# Coiled-coil-helix-coiled-coil-helix domain containing 1 (CHCHD1) in Gallus gallus [A0A8V0ZBB3]

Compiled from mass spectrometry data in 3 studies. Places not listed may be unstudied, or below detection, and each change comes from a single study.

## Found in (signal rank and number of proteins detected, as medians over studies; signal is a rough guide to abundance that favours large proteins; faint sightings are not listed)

- liver: #2300 of 5300 (1 study)
- DT40 cells: #3600 of 6100 (1 study)
- brain: #4200 of 6300 (1 study)